**pep3 – Vacuolar membrane protein pep3, Schizosaccharomyces pombe**

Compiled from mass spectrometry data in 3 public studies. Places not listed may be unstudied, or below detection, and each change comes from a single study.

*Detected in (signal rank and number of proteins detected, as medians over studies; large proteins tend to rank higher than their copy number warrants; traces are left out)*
* cultured cells — rank 2000 of 3600 (1 study)

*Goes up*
* thiamine (6 h, slp1 repression) vs 0 h, in fission yeast p41-nmt1:slp1 cells grown in EMM: 1.5x (n=4)
* phosphate-free medium for 8 h vs before starvation, in Schizosaccharomyces pombe whole-cell lysates: 1.4x
* phosphate-free medium for 12 h vs before starvation, in Schizosaccharomyces pombe whole-cell lysates: 1.4x
* phosphate-free medium for 24 h vs before starvation, in Schizosaccharomyces pombe whole-cell lysates: 1.6x